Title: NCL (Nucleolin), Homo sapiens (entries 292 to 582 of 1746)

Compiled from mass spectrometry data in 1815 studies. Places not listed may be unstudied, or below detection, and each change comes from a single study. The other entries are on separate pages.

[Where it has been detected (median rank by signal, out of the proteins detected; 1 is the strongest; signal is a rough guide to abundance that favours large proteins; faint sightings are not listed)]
* peripheral blood leukocytes | no. 46 of 4100 (1 study)
* UPMM3 cells | no. 41 of 3200 (1 study)
* Huh7 xenograft tumor (Homo sapiens with Mus musculus) | no. 48 of 4400 (1 study)
* MEG-01 cells | no. 62 of 7300 (2 studies, 56 to 68)
* PeTa cells | no. 44 of 3700 (1 study)
* OCI cells | no. 39 of 2900 (1 study)
* placenta barrier model | no. 61 of 7000 (1 study)
* NCI-H1975 cells | no. 54 of 5500 (2 studies, 40 to 68)
* kidney tubular epithelial cells | no. 70 of 9200 (1 study)
* LM2 cells | no. 63 of 7400 (1 study)
* WI-38 cells | no. 37 of 2500 (1 study)
* A1847 cells | no. 49 of 4400 (1 study)
* A549 cells (Homo sapiens with Influenza A virus) | no. 62 of 7100 (4 studies, 19 to 97)
* aortic smooth muscle cells | no. 54 of 5300 (1 study)
* iPS cells | no. 44 of 3400 (5 studies, 34 to 56)
* A375 cells | no. 57 of 5600 (16 studies, middle half 41 to 74)
* HSB-2 cells | no. 44 of 3300 (1 study)
* TT cells | no. 69 of 8100 (1 study)
* OMM2.3 cells | no. 44 of 3300 (1 study)
* H4 cells | no. 55 of 5100 (1 study)
* UM-UC-3 cells | no. 50 of 4100 (2 studies, 31 to 68)
* VM-Cub-1 cells | no. 38 of 2400 (1 study)
* SK-N-SH cells (Homo sapiens with West Nile virus) | no. 44 of 3200 (1 study)
* mammary epithelial and breast cancer cell lines | no. 51 of 4300 (1 study)
* hTERT RPE-1 cells | no. 66 of 7100 (3 studies, 36 to 120)
* BJ-5ta cells | no. 63 of 6400 (1 study)
* regulatory T cells | no. 44 of 3100 (1 study)
* U2OS cells | no. 55 of 4800 (20 studies, middle half 39 to 120)
* choroid plexus organoids | no. 63 of 6300 (1 study)
* THP-1 macrophages | no. 45 of 3200 (11 studies, middle half 27 to 100)
* T24 cells | no. 52 of 4400 (4 studies, 17 to 1000)
* ERα-CALUX cells | no. 55 of 4700 (1 study)
* medulloblastoma tumor | no. 73 of 8300 (1 study)
* DKFZ-BT66 cells | no. 61 of 5700 (1 study)
* iPSC-derived midbrain progenitor cells | no. 66 of 6700 (1 study)
* HSC-6 cells | no. 46 of 3200 (1 study)
* embryo | no. 28 of 1200 (1 study)
* SK-N-SH cells (Homo sapiens with Japanese encephalitis virus) | no. 46 of 3200 (1 study)
* SKOV3-IP1 cells | no. 65 of 6300 (1 study)
* SUIT-2 cells | no. 40 of 2300 (2 studies, 31 to 48)
* fibroblasts | no. 62 of 5700 (6 studies, 34 to 150)
* CD4+ T cells | no. 43 of 2700 (5 studies, 22 to 63)
* ovarian carcinoma | no. 55 of 4400 (1 study)
* SK-HEP-1 cells | no. 50 of 3600 (1 study)
* Caki-1 cells | no. 39 of 2200 (3 studies, 35 to 42)
* VL-17A cells | no. 65 of 6100 (1 study)
* bladder cancer cell lines | no. 58 of 4900 (1 study)
* HEK293A cells | no. 55 of 4400 (1 study)
* SK-N-SH cells | no. 48 of 3300 (1 study)
* AsPC-1 cells | no. 53 of 4000 (3 studies, 52 to 66)
* SK-N-BE(2)-C cells | no. 58 of 4700 (1 study)
* MDA-MB-231 cells | no. 55 of 4100 (40 studies, middle half 24 to 99)
* astrocytes | no. 54 of 4000 (3 studies, 40 to 130)
* B cells | no. 46 of 2900 (3 studies, 19 to 51)
* Hs 766T cells | no. 42 of 2400 (2 studies, 33 to 51)
* PC-3 cells | no. 62 of 5200 (9 studies, middle half 42 to 98)
* NLF cells | no. 52 of 3600 (1 study)
* midbrain organoids | no. 58 of 4400 (2 studies, 44 to 71)
* 22Rv1 cells | no. 62 of 5100 (9 studies, middle half 42 to 87)
* dermal microvascular endothelial cells | no. 72 of 6700 (2 studies, 63 to 80)
* HPNE cells | no. 62 of 4900 (1 study)
* AGS cells | no. 64 of 5300 (3 studies, 57 to 86)
* U251 cells | no. 65 of 5400 (3 studies, 62 to 74)
* liver sinusoidal endothelial cells | no. 73 of 6800 (1 study)
* HEK293T cells (Homo sapiens with Human immunodeficiency virus 1) | no. 25 of 800 (1 study)
* olfactory neuroepithelial cells | no. 48 of 2900 (1 study)
* NCI-H2030 cells | no. 66 of 5600 (2 studies, 65 to 68)
* WM-266-4 cells | no. 44 of 2500 (1 study)
* HPDE cells | no. 45 of 2500 (1 study)
* outer foreskin | no. 22 of 600 (1 study)
* OV231 cells | no. 76 of 7200 (1 study)
* umbilical cord blood | no. 42 of 2200 (1 study)
* cholangiocytes | no. 78 of 7500 (1 study)
* BT12 cells | no. 44 of 2400 (1 study)
* GAMG cells | no. 76 of 7000 (2 studies, 40 to 110)
* CHP-212 cells | no. 40 of 1900 (1 study)
* brain microvascular endothelial cells | no. 64 of 4900 (5 studies, 42 to 78)
* neural stem cells | no. 84 of 8400 (2 studies, 29 to 140)
* NIH:OVCAR-3 cells | no. 65 of 4900 (1 study)
* A431/CCKBR cells | no. 55 of 3500 (1 study)
* NCI-H292 cells | no. 42 of 2000 (1 study)
* iPSC-derived myoblasts | no. 71 of 5700 (1 study)
* THP-1 cells (Homo sapiens with Semliki Forest virus) | no. 66 of 4900 (1 study)
* memory T cells | no. 70 of 5500 (1 study)
* bone marrow leukemic blasts | no. 44 of 2200 (1 study)
* OE33 cells | no. 64 of 4600 (2 studies, 61 to 67)
* HD-MB03 cells | no. 62 of 4300 (2 studies, 22 to 100)
* A431 cells | no. 74 of 6200 (4 studies, 10 to 95)
* HaCaT cells | no. 44 of 2200 (10 studies, middle half 36 to 62)
* cerebral organoids | no. 70 of 5400 (9 studies, middle half 31 to 110)
* pancreatic duct-like organoids | no. 68 of 5200 (2 studies, 33 to 100)
* inner foreskin | no. 23 of 580 (1 study)
* WaGa cells (Homo sapiens with Merkel cell polyomavirus) | no. 62 of 4200 (1 study)
* CD8+ CAR-T cells | no. 77 of 6400 (1 study)
* SCaBER cells | no. 71 of 5400 (1 study)
* colon organoids | no. 56 of 3300 (3 studies, 45 to 56)
* HFFF-TERT fibroblasts (Homo sapiens with Human betaherpesvirus 5) | no. 81 of 7000 (2 studies, 69 to 93)
* A-498 cells | no. 71 of 5300 (2 studies, 69 to 73)
* SK-MEL-2 cells | no. 79 of 6600 (1 study)
* colorectal cancer organoids | no. 66 of 4600 (4 studies, 20 to 530)
* SCC-25 cells | no. 56 of 3300 (1 study)
* OMM2.5 cells | no. 57 of 3400 (1 study)
* MFM223 and MDA-MB-231 cells | no. 83 of 6900 (1 study)
* lymphoblastoid cells | no. 60 of 3600 (2 studies, 41 to 79)
* DU145 cells | no. 79 of 6200 (2 studies)
* T-REx-293 cells | no. 84 of 7100 (2 studies, 37 to 130)
* gingival epithelial cells | no. 34 of 1100 (1 study)
* umbilical vein endothelial cells | no. 65 of 4100 (6 studies, 42 to 87)
* double-positive cells | no. 77 of 5800 (1 study)
* neurons | no. 77 of 5800 (1 study)
* induced regulatory T cells | no. 60 of 3500 (1 study)
* UMRC-2 cells | no. 50 of 2400 (1 study)
* nasal epithelium ALI culture (Homo sapiens with Severe acute respiratory syndrome coronavirus 2) | no. 67 of 4300 (1 study)
* SUP-T1 cells | no. 53 of 2700 (2 studies, 21 to 85)
* DAOY cells | no. 79 of 5900 (2 studies, 14 to 140)
* 2102Ep cells | no. 58 of 3200 (1 study)
* HBEC3-KT cells | no. 70 of 4600 (1 study)
* SUIT-2.028 cells | no. 43 of 1700 (1 study)
* THP-1 cells (Homo sapiens with Mycobacterium marinum) | no. 57 of 3100 (1 study)
* aortic endothelial cells | no. 81 of 6100 (2 studies, 41 to 120)
* N/TERT keratinocytes | no. 71 of 4700 (1 study)
* HPAC cells | no. 51 of 2400 (3 studies, 50 to 59)
* Patu-T cells | no. 55 of 2800 (1 study)
* JHOC-5 cells | no. 87 of 6900 (2 studies, 78 to 96)
* H1688 cells | no. 49 of 2200 (1 study)
* bone marrow stromal stem cells | no. 64 of 3700 (1 study)
* dermal lymphatic endothelial cells | no. 72 of 4600 (1 study)
* NBL-S cells | no. 66 of 3900 (1 study)
* ABC-1 cells | no. 61 of 3300 (1 study)
* HPAF-II cells | no. 55 of 2700 (3 studies, 52 to 58)
* ACH-3P cells | no. 54 of 2600 (1 study)
* KURAMOCHI cells | no. 76 of 5100 (1 study)
* activated CD4+ T cells | no. 63 of 3400 (1 study)
* iPSC-derived neurons | no. 88 of 6800 (6 studies, 44 to 370)
* limbal epithelial stem cells | no. 69 of 4100 (1 study)
* T cells | no. 66 of 3700 (7 studies, 9 to 91)
* patient-derived glioblastoma cells | no. 69 of 4100 (1 study)
* nasal epithelium ALI culture | no. 71 of 4300 (1 study)
* 786-O cells | no. 44 of 1600 (3 studies, 37 to 360)
* telencephalic organoids | no. 84 of 5900 (1 study)
* HUVEC | no. 85 of 6000 (7 studies, 44 to 190)
* hESC-derived organoids | no. 93 of 7200 (1 study)
* H1299 cells | no. 94 of 7300 (3 studies, 42 to 630)
* cortical plate | no. 56 of 2600 (1 study)
* RPTEC/TERT1 cells | no. 64 of 3300 (2 studies, 58 to 70)
* triple-negative breast cancer cells | no. 53 of 2300 (1 study)
* H1975 cells | no. 61 of 3000 (1 study)
* MUTZ-3 cells | no. 72 of 4200 (1 study)
* Capan-2 cells | no. 55 of 2400 (3 studies, 50 to 81)
* spleen | no. 64 of 3200 (1 study)
* HGEK-16 gingival keratinocytes (Homo sapiens with Aggregatibacter aphrophilus with Aggregatibacter actinomycetemcomitans) | no. 65 of 3300 (1 study)
* EGI-1 cells | no. 86 of 5800 (1 study)
* HGEK-16 gingival keratinocytes | no. 63 of 3100 (1 study)
* cortical organoids | no. 79 of 4800 (5 studies, 45 to 210)
* enteroids | no. 91 of 6300 (1 study)
* brain endothelial cells | no. 110 of 8500 (1 study)
* C-28/I2 cells | no. 72 of 3800 (1 study)
* neural stem cell spheroids | no. 60 of 2600 (1 study)
* ovarian tumor | no. 100 of 7300 (3 studies, 60 to 110)
* neuroepithelial stem cells | no. 67 of 3200 (1 study)
* BT-20 cells | no. 92 of 6000 (2 studies, 22 to 160)
* NUGC cells | no. 56 of 2200 (1 study)
* MRC-5 cells (Homo sapiens with Simian adenovirus Y25 with Severe acute respiratory syndrome coronavirus 2) | no. 91 of 5900 (1 study)
* H292 cells | no. 49 of 1700 (1 study)
* HGEK-16 gingival keratinocytes (Homo sapiens with Aggregatibacter aphrophilus) | no. 69 of 3300 (1 study)
* urothelial cells | no. 100 of 7500 (1 study)
* LN-229 cells | no. 54 of 2000 (2 studies, 29 to 78)
* NCI-H1650 cells | no. 70 of 3300 (1 study)
* transplanted colon organoids | no. 83 of 4700 (1 study)
* NCI-H838 cells | no. 68 of 3100 (1 study)
* vertebra | no. 93 of 5700 (1 study)
* RPE1 cells | no. 67 of 3000 (6 studies, 25 to 130)
* A549 cells (Homo sapiens with Influenza B virus) | no. 90 of 5300 (1 study)
* OVSAHO cells | no. 87 of 5000 (1 study)
* HFF-1 cells (Homo sapiens with Human betaherpesvirus 5) | no. 88 of 5100 (1 study)
* CaOV3 cells | no. 88 of 5000 (1 study)
* OE19 cells | no. 71 of 3200 (1 study)
* Caki-2 cells | no. 57 of 2100 (2 studies, 55 to 59)
* OVCAR-8 cells | no. 97 of 6000 (3 studies, 35 to 120)
* HGEK-16 gingival keratinocytes (Homo sapiens with Aggregatibacter actinomycetemcomitans) | no. 72 of 3300 (1 study)
* induced neurons | no. 96 of 5900 (5 studies, 70 to 340)
* trophectoderm stem cells | no. 69 of 3000 (1 study)
* endothelial cells | no. 65 of 2700 (2 studies, 57 to 73)
* urothelial cells (Homo sapiens with BK polyomavirus) | no. 110 of 7500 (1 study)
* T47D cells | no. 83 of 4300 (8 studies, middle half 48 to 120)
* stem cell-derived cardiomyocyte aggregates | no. 80 of 4000 (1 study)
* OV81.2 cells | no. 110 of 7200 (1 study)
* SU-DIPGXIII cells | no. 66 of 2600 (1 study)
* endothelial colony forming cells | no. 120 of 8300 (1 study)
* iPSC-derived cardiomyocytes | no. 88 of 4600 (8 studies, middle half 77 to 140)
* low-density neutrophils | no. 74 of 3200 (1 study)
* neural retina | no. 37 of 810 (1 study)
* UPMM2 cells | no. 71 of 3000 (1 study)
* skin-derived mast cells | no. 84 of 4100 (1 study)
* pluripotent stem cell-derived neurons | no. 84 of 4100 (1 study)
* H226 cells | no. 74 of 3100 (1 study)
* HFE cells | no. 54 of 1700 (1 study)
* HBLAK cells | no. 65 of 2400 (1 study)
* cancer-associated fibroblasts | no. 110 of 6700 (2 studies, 94 to 120)
* pancreatic tumor epithelium | no. 75 of 3200 (1 study)
* SW1710 cells | no. 67 of 2500 (1 study)
* IMR-32 cells | no. 75 of 3200 (1 study)
* SK-OV-3 cells | no. 78 of 3400 (6 studies, 26 to 200)
* NCM460 cells | no. 49 of 1300 (1 study)
* OCI-Ly1 cells | no. 120 of 7900 (1 study)
* A549 cells (Homo sapiens with Severe acute respiratory syndrome coronavirus 2) | no. 86 of 4100 (4 studies, 34 to 170)
* fibroblasts (Homo sapiens with Murine respirovirus) | no. 120 of 7300 (1 study)
* AML cells | no. 100 of 5800 (4 studies, 56 to 130)
* bone marrow | no. 86 of 3800 (2 studies, 79 to 92)
* epithelial cells | no. 74 of 2900 (1 study)
* kidney organoids | no. 86 of 3800 (2 studies, 41 to 130)
* ARPE-19 cells | no. 110 of 6600 (2 studies, 68 to 160)
* skin tumor | no. 83 of 3500 (2 studies, 73 to 93)
* H441 cells | no. 120 of 7600 (3 studies, 26 to 210)
* internal thoracic artery endothelial cells | no. 77 of 3000 (1 study)
* maternal-fetal contact region | no. 49 of 1200 (1 study)
* brain organoids (Homo sapiens with Oropouche virus) | no. 100 of 5200 (1 study)
* myospheres | no. 70 of 2500 (1 study)
* CFPAC-1 cells | no. 66 of 2200 (2 studies, 56 to 76)
* KGN cells | no. 91 of 4100 (3 studies, 58 to 170)
* iPSC-derived skeletal muscle cells | no. 49 of 1200 (1 study)
* endometrium | no. 91 of 4000 (1 study)
* HCC38 cells | no. 45 of 960 (1 study)
* air-liquid interface bronchial epithelial cultures (Homo sapiens with Rhinovirus C) | no. 64 of 1900 (1 study)
* kidney endothelial cells | no. 140 of 8500 (1 study)
* mammary xenograft tumor (Homo sapiens with Mus musculus) | no. 130 of 8100 (1 study)
* brainstem organoids | no. 81 of 3000 (1 study)
* cervical squamous cell carcinoma cells | no. 120 of 6300 (1 study)
* MKN cells | no. 70 of 2200 (1 study)
* glioblastoma | no. 88 of 3400 (8 studies, middle half 50 to 150)
* CD8+ T cells | no. 69 of 2100 (5 studies, 38 to 170)
* melanoma | no. 130 of 7300 (3 studies, 79 to 200)
* coronary artery endothelial cells | no. 94 of 3900 (4 studies, 58 to 180)
* lung endothelial cells | no. 140 of 8500 (1 study)
* pancreatic ductal adenocarcinoma cells | no. 58 of 1400 (1 study)
* intrahepatic cholangiocarcinoma cell lines | no. 79 of 2700 (1 study)
* differentiated neurons | no. 87 of 3200 (1 study)
* intermediate monocytes | no. 99 of 4100 (1 study)
* cortical neurons | no. 72 of 2200 (1 study)
* SNU-387 cells | no. 120 of 6300 (2 studies, 110 to 130)
* lung adenocarcinoma cells | no. 120 of 5600 (3 studies, 18 to 400)
* renal proximal tubular epithelial cells | no. 140 of 7500 (1 study)
* synovial membrane | no. 130 of 7000 (1 study)
* BT40 cells | no. 110 of 4600 (1 study)
* exocrine pancreas parenchyma | no. 78 of 2500 (1 study)
* pancreatic islets | no. 100 of 4100 (4 studies, 28 to 140)
* HFFF2 cells | no. 130 of 6700 (1 study)
* A375R cells | no. 120 of 5600 (1 study)
* ReN-derived astrocytes | no. 78 of 2300 (1 study)
* prostate tumor orthograft (Homo sapiens with Mus musculus) | no. 88 of 3000 (1 study)
* CuFi-5 cells | no. 99 of 3700 (1 study)
* exocrine pancreas | no. 120 of 5800 (2 studies, 60 to 190)
* blastocyst | no. 120 of 5800 (1 study)
* urothelial tumor cells | no. 100 of 3700 (1 study)
* bone marrow mesenchymal stem cells | no. 110 of 4000 (3 studies, 74 to 730)
* colorectal tumor | no. 110 of 4000 (5 studies, 35 to 190)
* C-33 A cells | no. 63 of 1400 (1 study)
* renal proximal tubular epithelial cells (Homo sapiens with BK polyomavirus) | no. 150 of 7500 (1 study)
* HFFF-TERT fibroblasts (Homo sapiens with human cytomegalovirus) | no. 130 of 5800 (1 study)
* metastatic tumor | no. 78 of 2100 (1 study)
* podocytes | no. 88 of 2700 (2 studies, 71 to 110)
* H1944 cells | no. 89 of 2700 (1 study)
* 3D bone model | no. 100 of 3300 (1 study)
* liver metastasis | no. 140 of 7000 (1 study)
* epidermal keratinocytes | no. 94 of 2900 (3 studies, 46 to 160)
* colorectal adenoma | no. 120 of 5200 (2 studies, 93 to 160)
* testis | no. 110 of 3900 (2 studies, 57 to 160)
* LX-2 cells | no. 150 of 7300 (2 studies, 96 to 200)
* bone marrow plasma cells | no. 120 of 4900 (2 studies, 31 to 210)
* skin fibroblasts | no. 110 of 3900 (10 studies, middle half 86 to 160)
* HEK293T cells (Homo sapiens with Severe acute respiratory syndrome coronavirus 2) | no. 130 of 5200 (1 study)
* LGG275 astrocytoma cells | no. 130 of 5300 (1 study)
* MRC-5 cells | no. 110 of 3500 (3 studies, 84 to 300)
* BxPC-3 cells | no. 96 of 2800 (4 studies, 51 to 100)
* gastric tumor tissue immune cells | no. 73 of 1600 (1 study)
* HFF-1 cells | no. 120 of 4700 (4 studies, 120 to 240)
* synovial fibroblasts | no. 120 of 4100 (2 studies, 27 to 210)
* LN-18 cells | no. 87 of 2300 (1 study)
* breast lobules | no. 55 of 900 (1 study)
* skull | no. 120 of 4200 (2 studies, 100 to 130)
* Huh1 cells | no. 140 of 5900 (2 studies, 120 to 160)
* Huh7 cells (Homo sapiens with Dengue virus) | no. 80 of 1800 (1 study)
* dentate gyrus | no. 130 of 4900 (1 study)
* medulla-derived Silk-Ovarioids | no. 46 of 580 (1 study)
* adipose tissue mast cells | no. 100 of 3000 (1 study)
* medial ganglionic eminence | no. 53 of 760 (1 study)
* gastric tumor tissue | no. 74 of 1500 (1 study)
* lentoid bodies | no. 180 of 8700 (1 study)
* liver endothelial cells | no. 180 of 8400 (1 study)
* cardiac microtissue | no. 110 of 3300 (1 study)
* Purkinje cells | no. 120 of 3400 (1 study)